Title: Macaca mulatta CDC42EP4 – CDC42 effector protein 4 [F7F354]

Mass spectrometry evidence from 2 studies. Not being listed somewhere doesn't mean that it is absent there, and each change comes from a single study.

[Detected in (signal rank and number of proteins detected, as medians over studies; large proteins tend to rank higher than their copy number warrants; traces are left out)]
hippocampus | no. 2100 of 5800 (1 study)
superior temporal gyrus | no. 2200 of 6000 (1 study)
frontal pole | no. 2500 of 6000 (1 study)
supramarginal gyrus | no. 2700 of 6200 (1 study)
hypothalamus | no. 3000 of 6100 (1 study)
lung | no. 3100 of 6200 (1 study)
skin of back | no. 2900 of 5300 (1 study)
pancreas | no. 2900 of 5300 (1 study)
uterus | no. 2800 of 4800 (1 study)
thyroid gland | no. 3200 of 5000 (1 study)
adrenal gland | no. 4400 of 7100 (1 study)

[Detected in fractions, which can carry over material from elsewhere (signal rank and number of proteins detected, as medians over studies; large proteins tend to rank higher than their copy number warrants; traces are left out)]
prefrontal cortex, heat-stable fraction | no. 200 of 1200 (1 study)